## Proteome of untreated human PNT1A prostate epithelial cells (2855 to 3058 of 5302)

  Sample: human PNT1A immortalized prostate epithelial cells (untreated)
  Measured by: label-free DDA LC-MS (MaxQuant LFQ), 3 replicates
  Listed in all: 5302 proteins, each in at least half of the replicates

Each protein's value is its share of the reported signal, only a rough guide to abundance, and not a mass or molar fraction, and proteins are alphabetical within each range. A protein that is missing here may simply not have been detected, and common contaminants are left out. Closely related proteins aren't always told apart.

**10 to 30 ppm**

  ACAA1
  ACADSB
  ADPRS
  AIF1L
  AKAP13
  AP3S1
  APOBEC3C
  ARAP1
  ARG2
  ARHGAP17
  ARPC1B
  ATG4B
  ATP11C
  ATP2B4
  AURKB
  BACC1
  BAZ2A
  BPNT2
  BRCC3
  CARS2
  CD74
  CDC27
  CENPF
  CEP41
  CGN
  CHTF18
  CIAO2B
  CLASP2
  CNNM3
  CNOT11
  COG3
  COG5
  COL1A1
  COLEC12
  COQ8A
  CUX1
  DHRS7B
  DHX57
  DIAPH3
  DIMT1
  DNAJA4
  DNAJC17
  DNASE2
  DPM3
  DUSP23
  DYNLT1
  EIF2D
  EP400
  ESF1
  EVPL
  EXOSC5
  FAM98A
  FKBP8
  FNBP1
  FUT8
  GABPA
  GCC2
  GDAP1
  GLRX5
  GPHN
  GPR89B/GPR89A
  GSDMD
  GTF3C2
  HCCS
  HDDC2
  HEBP2
  HM13
  HMG20A
  HTATIP2
  IFIT3
  IGBP1
  IKBKB
  INTS7
  IPO11
  ISY1
  ITCH
  ITGA5
  KIF22
  KIF2C
  KMT2A
  KMT2C
  KPNA1
  LACTB2
  LAMA5
  LAMB3
  LEMD3
  LEO1
  LIMS1
  LIN7C
  LSG1
  LUZP1
  LYPLAL1
  LZTFL1
  MAEA
  MALSU1
  MAP2K4
  MCFD2
  MDN1
  METTL3
  MFGE8
  MGST1
  MIA2
  MICAL3
  MORF4L1
  MOSPD2
  MPC2
  MPG
  MRPL21
  MRPL58
  MRPS17
  MRPS21
  MRPS33
  MX2
  NBAS
  NCAPG2
  NCK1
  NDC1
  NDUFB3
  NDUFB8
  NDUFB9
  NF2
  NPEPL1
  NPM3
  NSL1
  NT5C3A
  NUBP2
  NUDT19
  OCIAD2
  OSGEP
  OTULIN
  PCLAF
  PDCL3
  PKP3
  PLCH1
  PODXL
  POLR2L
  PPP1R2/PPP1R2B
  PPP2R5E
  PSMD10
  PTPRB
  PUS1
  PWP1
  RAB22A
  RAB8B
  RBBP5
  RBM33
  REPS1
  RP2
  RPL7L1
  RRAGC/RRAGD
  SCAF1
  SCPEP1
  SDHC
  SETD3
  SH2D4A
  SH3BP4
  SHC1
  SIRT5
  SKP2
  SLC25A22
  SLC35B2
  SLC35E1
  SMG9
  SMNDC1
  SOAT1
  SP3
  SPECC1
  SPR
  SPRYD4
  STAT2
  STK24
  SUGP2
  SYNGR2
  TAF7
  TATDN1
  TBC1D9B
  TCF25
  THG1L
  THOC5
  TM9SF1
  TMBIM6
  TMEM11
  TMEM263
  TMEM30A
  TMEM63B
  TMEM70
  TMX4
  TP53I3
  TP53RK
  TPST1
  TPX2
  TRIP10
  TTC9C
  UBE2V2
  UBR1
  USP8
  UTP3
  VPS26B
  WIPF2
  ZC3H7B
  ZFYVE19
  ZMYM3
  ZNF598
  ZNRD2